Os03g0284600 protein (LOC_Os03g17600) in Oryza sativa

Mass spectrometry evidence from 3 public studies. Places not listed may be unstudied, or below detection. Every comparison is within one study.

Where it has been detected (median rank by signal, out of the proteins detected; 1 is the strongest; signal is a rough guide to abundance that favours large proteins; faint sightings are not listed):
- leaf; #790 of 4500 (2 studies, 410 to 1200)
- leaf (Oryza sativa with Magnaporthe oryzae); #840 of 2300 (1 study)
- seedling; #2600 of 4200 (1 study)